# Negative-mode lipids in cortex of male control mice from a microglial DGAT deletion study

Cortex came from adult male mice lacking the human tau transgene and dosed with corn oil, the vehicle for the tamoxifen that elsewhere in the study deletes DGAT1 and DGAT2 from microglia. The targeted negative-mode panel covers acidic phospholipids, plasmalogens, sulfatides, gangliosides, free fatty acids and the late-endosome/lysosome lipid bis(monoacylglycero)phosphate (BMP).

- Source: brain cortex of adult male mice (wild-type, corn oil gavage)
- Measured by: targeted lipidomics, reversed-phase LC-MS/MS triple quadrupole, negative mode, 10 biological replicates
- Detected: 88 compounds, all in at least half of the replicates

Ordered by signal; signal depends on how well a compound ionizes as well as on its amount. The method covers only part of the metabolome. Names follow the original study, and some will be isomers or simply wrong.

rank	compound
1	PS 18:0_22:6
2	PS 18:0_18:1
3	PE P-18:0/18:1
4	PS 18:1_18:1
5	PE P-18:0/20:4
6	Oleic acid
7	PS 18:0_20:4
8	SHexCer 18:1;O2/24:1
9	Palmitic acid
10	PI 18:0_20:4
11	PE P-18:1/20:4
12	PE P-16:0/22:4
13	Arachidonic acid
14	PA 16:0_18:1
15	PE P-18:0/22:6
16	PS 16:0_18:1
17	PA 18:0_20:4
18	PI 16:0_20:4
19	PA 18:1_18:1
20	PE P-16:0/20:4
21	PA 18:0_18:1
22	PE P-16:0/22:6
23	LPE 18:0
24	PE P-18:1/22:6
25	PG 16:0_18:1
26	BMP 22:6_22:6
27	PE O-18:0/20:4
28	PS 22:6_22:6
29	PS 16:0_22:6
30	SHexCer 18:1;O2/24:1;O
31	PE P-18:0/18:2
32	BMP 18:1_18:1
33	SHexCer 18:1;O2/18:0
34	PI 18:0_22:6
35	PI 16:0_22:6
36	Palmitoleic acid
37	PG 18:0_18:1
38	PG 16:0_20:4
39	PE O-16:0/22:6
40	PE O-18:0/22:6
41	PG 18:1_18:1
42	LPE 16:0
43	SHexCer 18:1;O2/24:0
44	LPI 18:0
45	PI 18:0_18:1
46	PG 18:0_20:4
47	PE O-16:0/20:4
48	PS 16:0_20:4
49	LPG 18:1
50	PI 16:0_18:1
51	PI 20:4_20:4
52	DHA
53	GD1 d36:1
54	BMP 20:4_20:4
55	LPI 16:0
56	PI 18:1_18:1
57	Cholesterol sulfate
58	GM3 d36:1
59	PE P-18:0/20:5
60	BMP 16:0_18:1
61	LPG 16:0
62	PE P-16:0/20:5
63	LPG 18:0
64	CL 74:9
65	EPA
66	CL 72:6
67	CL 72:8
68	CL 72:7
69	Stearic acid
70	BMP 16:0_20:4
71	BMP 18:0_20:4
72	CL 72:8;O2
73	LPG 20:4
74	BMP 16:1_16:1
75	Hemi-BMP 22:6_22:6_16:0
76	Hemi-BMP 22:6_22:6_18:1
77	Hemi-BMP 18:1_18:1_16:0
78	PG 16:0_22:6
79	Hemi-BMP 22:6_22:6_18:0
80	Hemi-BMP 22:6_22:6_22:6
81	Linoleic acid
82	GQ1b d36:1
83	GM3 34:1;O2
84	Hemi-BMP 18:1_18:1_18:1
85	GD3 d36:1
86	LPG 22:6
87	Hemi-BMP 18:1_18:1_18:0
88	Hemi-BMP 20:4_20:4_16:0

Phosphatidylserines such as PS 18:0_22:6 and ethanolamine plasmalogens such as PE P-18:0/18:1 dominate, along with sulfatide SHexCer 18:1;O2/24:1, all typical of brain and myelin. Free fatty acids like oleic, palmitic and arachidonic acid can rise after death or during handling, so their levels may partly reflect tissue processing. BMP 22:6_22:6 is the most prominent BMP species.